Title: Labeo rohita Nucleolin-like isoform X5 (ROHU_005869)

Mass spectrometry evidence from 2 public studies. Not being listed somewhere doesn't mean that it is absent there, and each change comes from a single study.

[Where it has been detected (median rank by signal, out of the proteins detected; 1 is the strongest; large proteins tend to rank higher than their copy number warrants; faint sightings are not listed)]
- intestine: no. 100 of 2000 (1 study)
- kidney (Labeo rohita with Edwardsiella tarda): no. 81 of 660 (1 study)
- kidney: no. 160 of 820 (1 study)